# Rattus norvegicus Zfp185, Zinc finger protein 185

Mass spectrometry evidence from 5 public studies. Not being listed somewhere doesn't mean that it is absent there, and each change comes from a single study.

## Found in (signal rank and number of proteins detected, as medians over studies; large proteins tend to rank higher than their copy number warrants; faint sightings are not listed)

- glomerulus [rank 2200 of 6200 (1 study)]
- prostate [rank 1800 of 3900 (1 study)]
- astrocytes [rank 1900 of 3700 (1 study)]
- submandibular gland [rank 2200 of 4700 (1 study)]
- kidney tubules [rank 3500 of 5900 (1 study)]
- heart primordium [rank 4700 of 7200 (1 study)]

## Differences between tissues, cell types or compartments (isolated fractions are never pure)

- Rattus norvegicus; tubules vs glomeruli, after ex vivo perifusion: 4.3x lower (n=3)